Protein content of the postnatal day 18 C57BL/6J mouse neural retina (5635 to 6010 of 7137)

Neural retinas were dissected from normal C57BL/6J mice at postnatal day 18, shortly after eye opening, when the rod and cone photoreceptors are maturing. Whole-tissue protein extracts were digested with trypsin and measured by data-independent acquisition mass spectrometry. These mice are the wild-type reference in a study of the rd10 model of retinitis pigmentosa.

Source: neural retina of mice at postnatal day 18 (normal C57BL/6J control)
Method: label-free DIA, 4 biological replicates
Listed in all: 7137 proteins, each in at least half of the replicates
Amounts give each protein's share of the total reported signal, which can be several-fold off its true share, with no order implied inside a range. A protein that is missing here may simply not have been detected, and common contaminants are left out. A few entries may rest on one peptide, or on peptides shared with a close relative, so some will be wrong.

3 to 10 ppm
gene	description
A2m	Alpha-2-macroglobulin-P
Aatf	Protein AATF
Abcg1	ATP-binding cassette sub-family G member 1
Acsl5	Long-chain-fatty-acid--CoA ligase 5
Adcy5	Adenylate cyclase type 5
Adgrb1	Adhesion G protein-coupled receptor B1
Adgrb2	Adhesion G protein-coupled receptor B2
Alg3	Dol-P-Man:Man(5)GlcNAc(2)-PP-Dol alpha-1,3-mannosyltransferase
Alkbh8	tRNA (carboxymethyluridine(34)-5-O)-methyltransferase ALKBH8
Ampd3	AMP deaminase 3
Amz2	Archaemetzincin-2
Ankle2	Ankyrin repeat and LEM domain-containing protein 2
Ankrd49	Ankyrin repeat domain-containing protein 49
Ankrd52	Serine/threonine-protein phosphatase 6 regulatory ankyrin repeat subunit C
Ano6	Anoctamin-6
Aoc3	Amine oxidase [copper-containing] 3
Apoa2	Apolipoprotein A-II
Aptx	Aprataxin
Arhgap12	Rho GTPase-activating protein 12
Arhgap17	Rho GTPase-activating protein 17
Arhgap18	Rho GTPase-activating protein 18
Ark2n	Protein ARK2N
Arl10	ADP-ribosylation factor-like protein 10
Arl14ep	ARL14 effector protein
Arl4c	ADP-ribosylation factor-like protein 4C
Arl6ip4	ADP-ribosylation factor-like protein 6-interacting protein 4
Armcx2	Armadillo repeat-containing X-linked protein 2
Arpc5l	Actin-related protein 2/3 complex subunit 5-like protein
Asb6	Ankyrin repeat and SOCS box protein 6
Atrn	Attractin
Bicral	BRD4-interacting chromatin-remodeling complex-associated protein-like
Birc6	Dual E2 ubiquitin-conjugating enzyme/E3 ubiquitin-protein ligase BIRC6
Bmp2k	BMP-2-inducible protein kinase
Btbd9	BTB/POZ domain-containing protein 9
C2cd4c	C2 calcium-dependent domain-containing protein 4C
Cacnb4	Voltage-dependent L-type calcium channel subunit beta-4
Camkk1	Calcium/calmodulin-dependent protein kinase kinase 1
Cant1	Soluble calcium-activated nucleotidase 1
Capn1	Calpain-1 catalytic subunit
Carhsp1	Calcium-regulated heat stable protein 1
Ccdc126	Coiled-coil domain-containing protein 126
Ccdc134	Coiled-coil domain-containing protein 134
Cdh6	Cadherin-6
Cdk13	Cyclin-dependent kinase 13
Cdk16	Cyclin-dependent kinase 16
Cdk4	Cyclin-dependent kinase 4
Cecr2	Chromatin remodeling regulator CECR2
Celf6	CUGBP Elav-like family member 6
Cep131	Centrosomal protein of 131 kDa
Cep97	Centrosomal protein of 97 kDa
Cers4	Ceramide synthase 4
Ces1c	Carboxylesterase 1C
Cgn	Cingulin
Chchd1	Small ribosomal subunit protein mS37
Chchd4	Mitochondrial intermembrane space import and assembly protein 40
Chd1l	Chromodomain-helicase-DNA-binding protein 1-like
Chd9	Chromodomain-helicase-DNA-binding protein 9
Chgb	Secretogranin-1
Chlsn	Cholesin
Chn2	Beta-chimaerin
Clptm1l	Lipid scramblase CLPTM1L
Cntrob	Centrobin
Cog3	Conserved oligomeric Golgi complex subunit 3
Cog8	Conserved oligomeric Golgi complex subunit 8
Crat	Carnitine O-acetyltransferase
Creld2	Protein disulfide isomerase Creld2
Crybb2	Beta-crystallin B2
Ctsl	Procathepsin L
Ctu1	Cytoplasmic tRNA 2-thiolation protein 1
Cyp46a1	Cholesterol 24-hydroxylase
D2hgdh	D-2-hydroxyglutarate dehydrogenase, mitochondrial
Daam2	Disheveled-associated activator of morphogenesis 2
Daglb	Diacylglycerol lipase-beta
Dapl1	Death-associated protein-like 1
Dars2	Aspartate--tRNA ligase, mitochondrial
Dcaf13	DDB1- and CUL4-associated factor 13
Dct	L-dopachrome tautomerase
Ddr1	Epithelial discoidin domain-containing receptor 1
Ddx47	Probable ATP-dependent RNA helicase DDX47
Ddx52	Probable ATP-dependent RNA helicase DDX52
Dennd1a	DENN domain-containing protein 1A
Dennd4c	DENN domain-containing protein 4C
Dgkd	Diacylglycerol kinase delta
Dnajb14	DnaJ homolog subfamily B member 14
Dpp10	Inactive dipeptidyl peptidase 10
Dusp28	Dual specificity phosphatase 28
Egfr	Epidermal growth factor receptor
Eif2ak4	eIF-2-alpha kinase GCN2
Eif4ebp2	Eukaryotic translation initiation factor 4E-binding protein 2
Elp5	Elongator complex protein 5
Emc10	ER membrane protein complex subunit 10
Enpp4	Bis(5'-adenosyl)-triphosphatase enpp4
Epg5	Ectopic P granules protein 5 homolog
Ephx1	Epoxide hydrolase 1
Ercc1	DNA excision repair protein ERCC-1
Ermn	Ermin
Exph5	Exophilin-5
Fam131b	Protein FAM131B
Fam171b	Protein FAM171B
Far1	Fatty acyl-CoA reductase 1
Fbxo10	F-box only protein 10
Fhip1a	FHF complex subunit HOOK-interacting protein 1A
Fkbp11	Peptidyl-prolyl cis-trans isomerase FKBP11
Flrt2	Leucine-rich repeat transmembrane protein FLRT2
Fndc5	Fibronectin type III domain-containing protein 5
Fsbp	Fibrinogen silencer-binding protein
Gas1	Growth arrest-specific protein 1
Gas7	Growth arrest-specific protein 7
Gatad1	GATA zinc finger domain-containing protein 1
Glrx2	Glutaredoxin-2, mitochondrial
Gna14	Guanine nucleotide-binding protein subunit alpha-14
Golph3	Golgi phosphoprotein 3
Golph3l	Golgi phosphoprotein 3-like
Gorab	RAB6-interacting golgin
Gosr1	Golgi SNAP receptor complex member 1
Gpd1	Glycerol-3-phosphate dehydrogenase [NAD(+)], cytoplasmic
Gpr162	Probable G-protein coupled receptor 162
Gramd4	GRAM domain-containing protein 4
Grid1	Glutamate receptor ionotropic, delta-1
Grik2	Glutamate receptor ionotropic, kainate 2
Grin1	Glutamate receptor ionotropic, NMDA 1
Grk5	G protein-coupled receptor kinase 5
Grm4	Metabotropic glutamate receptor 4
Grm8	Metabotropic glutamate receptor 8
Grtp1	Growth hormone-regulated TBC protein 1
Gstm4	Glutathione S-transferase Mu 4
H2ac20	Histone H2A type 2-C
Hace1	E3 ubiquitin-protein ligase HACE1
Hddc3	Guanosine-3',5'-bis(diphosphate) 3'-pyrophosphohydrolase MESH1
Hepacam	Hepatic and glial cell adhesion molecule
Hmbox1	Homeobox-containing protein 1
Ids	Iduronate 2-sulfatase
Ift74	Intraflagellar transport protein 74 homolog
Ift81	Intraflagellar transport protein 81 homolog
Ikbip	Inhibitor of nuclear factor kappa-B kinase-interacting protein
Il18rap	Interleukin-18 receptor accessory protein
Imp4	U3 small nucleolar ribonucleoprotein protein IMP4
Insyn2a	Inhibitory synaptic factor 2A
Ints6	Integrator complex subunit 6
Itga3	Integrin alpha-3
Itpr1	Inositol 1,4,5-trisphosphate-gated calcium channel ITPR1
Kat5	Histone acetyltransferase KAT5
Kbtbd4	Kelch repeat and BTB domain-containing protein 4
Kcna4	Potassium voltage-gated channel subfamily A member 4
Kctd10	BTB/POZ domain-containing adapter for CUL3-mediated RhoA degradation protein 3
Kdm2b	Lysine-specific demethylase 2B
Khdc4	KH homology domain-containing protein 4
Kif5a	Kinesin heavy chain isoform 5A
Klhl18	Kelch-like protein 18
Klhl9	Kelch-like protein 9
Limk1	LIM domain kinase 1
Lipa	Lysosomal acid lipase/cholesteryl ester hydrolase
Lpcat4	Lysophospholipid acyltransferase LPCAT4
Lrfn2	Leucine-rich repeat and fibronectin type-III domain-containing protein 2
Lrfn3	Leucine-rich repeat and fibronectin type-III domain-containing protein 3
Lrrc8b	Volume-regulated anion channel subunit LRRC8B
Lrsam1	E3 ubiquitin-protein ligase LRSAM1
LRWD1	Leucine-rich repeat and WD repeat-containing protein 1
Lysmd2	LysM and putative peptidoglycan-binding domain-containing protein 2
Mak	Serine/threonine-protein kinase MAK
Map4k3	Mitogen-activated protein kinase kinase kinase kinase 3
Mapkap1	Target of rapamycin complex 2 subunit MAPKAP1
Mertk	Tyrosine-protein kinase Mer
Mettl13	eEF1A lysine and N-terminal methyltransferase
Mex3d	RNA-binding protein MEX3D
Mfrp	Membrane frizzled-related protein
Mier2	Mesoderm induction early response protein 2
Mindy2	Ubiquitin carboxyl-terminal hydrolase MINDY-2
Mlc1	Membrane protein MLC1
Mreg	Melanoregulin
Mrpl35	Large ribosomal subunit protein bL35m
Mrpl51	Large ribosomal subunit protein mL51
Mrps11	Small ribosomal subunit protein uS11m
Mrps12	Small ribosomal subunit protein uS12m
Mrps31	Small ribosomal subunit protein mS31
Mrs2	Magnesium transporter MRS2 homolog, mitochondrial
Mrtfa	Myocardin-related transcription factor A
Msantd2	Myb/SANT-like DNA-binding domain-containing protein 2
Msantd4	Myb/SANT-like DNA-binding domain-containing protein 4
Msto1	Protein misato homolog 1
Mthfd2l	Bifunctional methylenetetrahydrofolate dehydrogenase/cyclohydrolase 2, mitochondrial
Naa40	N-alpha-acetyltransferase 40
Naalad2	N-acetylated-alpha-linked acidic dipeptidase 2
Naprt	Nicotinate phosphoribosyltransferase
Ncoa6	Nuclear receptor coactivator 6
Ndn	Necdin
Nhlrc3	NHL repeat-containing protein 3
Nhp2	H/ACA ribonucleoprotein complex subunit 2
Nqo2	Ribosyldihydronicotinamide dehydrogenase [quinone]
Nr2c2ap	Nuclear receptor 2C2-associated protein
Nr3c1	Glucocorticoid receptor
Nrn1l	Neuritin-like protein
Nsmce3	Non-structural maintenance of chromosomes element 3 homolog
Ntpcr	Cancer-related nucleoside-triphosphatase homolog
Nubp2	Cytosolic Fe-S cluster assembly factor NUBP2
Nudt4	Diphosphoinositol polyphosphate phosphohydrolase 2
Nxt2	NTF2-related export protein 2
Ogfod3	2-oxoglutarate and iron-dependent oxygenase domain-containing protein 3
Orc5	Origin recognition complex subunit 5
Paat	ATPase PAAT
Pacc1	Proton-activated chloride channel
Pam	Peptidyl-glycine alpha-amidating monooxygenase
Paqr9	Membrane progesterone receptor epsilon
Pcyt1b	Choline-phosphate cytidylyltransferase B
Pdgfrb	Platelet-derived growth factor receptor beta
Pet117	Protein PET117 homolog, mitochondrial
Pgbd5	PiggyBac transposable element-derived protein 5
Phrf1	PHD and RING finger domain-containing protein 1
Pja1	E3 ubiquitin-protein ligase Praja-1
Pla2g7	Platelet-activating factor acetylhydrolase
Pld2	Phospholipase D2
Plg	Plasminogen
Pmvk	Phosphomevalonate kinase
Pnpt1	Polyribonucleotide nucleotidyltransferase 1, mitochondrial
Poglut1	Protein O-glucosyltransferase 1
Polr3gl	DNA-directed RNA polymerase III subunit RPC7-like
Pon2	Serum paraoxonase/arylesterase 2
Pop4	Ribonuclease P protein subunit p29
Ppp1r12a	Protein phosphatase 1 regulatory subunit 12A
Prorp	Mitochondrial ribonuclease P catalytic subunit
Psme4	Proteasome activator complex subunit 4
Psmg3	Proteasome assembly chaperone 3
Psmg4	Proteasome assembly chaperone 4
Pum3	Pumilio homolog 3
Pwp2	Periodic tryptophan protein 2 homolog
Pycard	Apoptosis-associated speck-like protein containing a CARD
Q8BGC1	UPF0489 protein C5orf22 homolog
Qpct	Glutaminyl-peptide cyclotransferase
Qtrt2	Queuine tRNA-ribosyltransferase accessory subunit 2
Rab34	Ras-related protein Rab-34
Rbsn	Rabenosyn-5
Rccd1	RCC1 domain-containing protein 1
Rhpn1	Rhophilin-1
Rmdn2	Regulator of microtubule dynamics protein 2
Rnaseh2a	Ribonuclease H2 subunit A
Rras2	Ras-related protein R-Ras2
Rrp7a	Ribosomal RNA-processing protein 7 homolog A
S100a4	Protein S100-A4
Sap130	Histone deacetylase complex subunit SAP130
Sardh	Sarcosine dehydrogenase, mitochondrial
Sars2	Serine--tRNA ligase, mitochondrial
Saysd1	SAYSvFN domain-containing protein 1
Sdcbp	Syntenin-1
Sema4d	Semaphorin-4D
Serhl	Serine hydrolase-like protein
Sfrp1	Secreted frizzled-related protein 1
Sft2d3	Vesicle transport protein SFT2C
Shpk	Sedoheptulokinase
Sirt3	NAD-dependent protein deacetylase sirtuin-3
Slc25a42	Mitochondrial coenzyme A transporter SLC25A42
Slc25a44	Solute carrier family 25 member 44
Slc39a11	Zinc transporter ZIP11
Slc7a14	Solute carrier family 7 member 14
Smc6	Structural maintenance of chromosomes protein 6
Smg7	Nonsense-mediated mRNA decay factor SMG7
Smyd5	Protein-lysine N-trimethyltransferase SMYD5
Snx14	Sorting nexin-14
Spc25	Kinetochore protein Spc25
Specc1	Cytospin-B
Sphk2	Sphingosine kinase 2
Sqle	Squalene monooxygenase
Srr	Serine racemase
Stard10	START domain-containing protein 10
Stard3	StAR-related lipid transfer protein 3
Stat2	Signal transducer and activator of transcription 2
Stk32c	Serine/threonine-protein kinase 32C
Stx17	Syntaxin-17
Sufu	Suppressor of fused homolog
Swi5	DNA repair protein SWI5 homolog
Szt2	KICSTOR complex protein SZT2
Taf3	Transcription initiation factor TFIID subunit 3
Taf5	Transcription initiation factor TFIID subunit 5
Taf6l	TAF6-like RNA polymerase II p300/CBP-associated factor-associated factor 65 kDa subunit 6L
Tbc1d22a	TBC1 domain family member 22A
Tbc1d23	TBC1 domain family member 23
Tbc1d7	TBC1 domain family member 7
Tbc1d9	TBC1 domain family member 9
Tdrd3	Tudor domain-containing protein 3
Tet3	Methylcytosine dioxygenase TET3
Tgfb2	Transforming growth factor beta-2 proprotein
Tgfbrap1	Transforming growth factor-beta receptor-associated protein 1
Tgoln1	Trans-Golgi network integral membrane protein 1
Th	Tyrosine 3-monooxygenase
Thap12	52 kDa repressor of the inhibitor of the protein kinase
Thrsp	Thyroid hormone-inducible hepatic protein
Timm17b	Mitochondrial import inner membrane translocase subunit Tim17-B
Tk2	Thymidine kinase 2, mitochondrial
Tle5	TLE family member 5
Tm9sf1	Transmembrane 9 superfamily member 1
Tmem143	Transmembrane protein 143
Tmem192	Transmembrane protein 192
Tmem68	DGAT1/2-independent enzyme synthesizing storage lipids
Tmem9b	Transmembrane protein 9B
Tmprss5	Transmembrane protease serine 5
Tor1b	Torsin-1B
Tor2a	Torsin-2A
Tram1	Translocating chain-associated membrane protein 1
Trappc5	Trafficking protein particle complex subunit 5
Trim36	E3 ubiquitin-protein ligase Trim36
Trim46	Tripartite motif-containing protein 46
Triobp	TRIO and F-actin-binding protein
Trnau1ap	tRNA selenocysteine 1-associated protein 1
Tspan9	Tetraspanin-9
Ttc19	Tetratricopeptide repeat protein 19, mitochondrial
Ttc27	Tetratricopeptide repeat protein 27
Ttc28	Tetratricopeptide repeat protein 28
Ttc9b	Tetratricopeptide repeat protein 9B
Twsg1	Twisted gastrulation protein homolog 1
Tyr	Tyrosinase
Ubap2	Ubiquitin-associated protein 2
Ube2s	Ubiquitin-conjugating enzyme E2 S
Ulk1	Serine/threonine-protein kinase ULK1
Unc13a	Protein unc-13 homolog A
Uqcc3	Ubiquinol-cytochrome-c reductase complex assembly factor 3
Urgcp	Up-regulator of cell proliferation
Ush2A	Usherin
Usp21	Ubiquitin carboxyl-terminal hydrolase 21
Usp29	Ubiquitin carboxyl-terminal hydrolase 29
Usp38	Ubiquitin carboxyl-terminal hydrolase 38
Utp6	U3 small nucleolar RNA-associated protein 6 homolog
Uvssa	UV-stimulated scaffold protein A
Wasf2	Actin-binding protein WASF2
Washc5	WASH complex subunit 5
Wdr73	Integrator complex assembly factor WDR73
Wdr81	WD repeat-containing protein 81
Whrn	Whirlin
Wipf2	WAS/WASL-interacting protein family member 2
Xpnpep3	Xaa-Pro aminopeptidase 3
Xpr1	Solute carrier family 53 member 1
Yars2	Tyrosine--tRNA ligase, mitochondrial
Ypel5	Protein yippee-like 5
Zdhhc13	Palmitoyltransferase ZDHHC13
Zdhhc21	Palmitoyltransferase ZDHHC21
Zfyve16	Zinc finger FYVE domain-containing protein 16
Zhx1	Zinc fingers and homeoboxes protein 1
Zmat1	Zinc finger matrin-type protein 1
Znf592	Zinc finger protein 592

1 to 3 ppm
gene	protein
Akirin2	Akirin-2
Armcx1	Armadillo repeat-containing X-linked protein 1
B3galnt1	UDP-GalNAc:beta-1,3-N-acetylgalactosaminyltransferase 1
Bltp3b	Bridge-like lipid transfer protein family member 3B
Brpf1	Peregrin
Cacna1f	Voltage-dependent L-type calcium channel subunit alpha-1F
Cacnb3	Voltage-dependent L-type calcium channel subunit beta-3
Casp7	Caspase-7
Ccdc97	Coiled-coil domain-containing protein 97
Cdc123	Translation initiation factor eIF2 assembly protein
Cep44	Centrosomal protein of 44 kDa
Chm	Rab proteins geranylgeranyltransferase component A 1
Cry2	Cryptochrome-2
Cxxc5	CXXC-type zinc finger protein 5
Dennd4b	DENN domain-containing protein 4B
Homez	Homeobox and leucine zipper protein Homez
Hook2	Protein Hook homolog 2
Kctd6	BTB/POZ domain-containing protein KCTD6
Lmtk2	Serine/threonine-protein kinase LMTK2
Lonp2	Lon protease homolog 2, peroxisomal
Megf10	Multiple epidermal growth factor-like domains protein 10
Noc4l	Nucleolar complex protein 4 homolog
Ntan1	Protein N-terminal asparagine amidohydrolase
Pggt1b	Geranylgeranyl transferase type-1 subunit beta
Phlpp1	PH domain leucine-rich repeat-containing protein phosphatase 1
Pknox1	Homeobox protein PKNOX1
Polr1h	DNA-directed RNA polymerase I subunit RPA12
Prmt3	Protein arginine N-methyltransferase 3
Rab3il1	Guanine nucleotide exchange factor for Rab-3A
Renbp	N-acylglucosamine 2-epimerase
Ric1	Guanine nucleotide exchange factor subunit RIC1
Rilpl1	RILP-like protein 1
Srd5a3	Polyprenal reductase
Tbck	TBC domain-containing protein kinase-like protein
Tpgs2	Tubulin polyglutamylase complex subunit 2
Trpv2	Transient receptor potential cation channel subfamily V member 2
Ugdh	UDP-glucose 6-dehydrogenase
Znf131	Zinc finger protein 131
Znf629	Zinc finger protein 629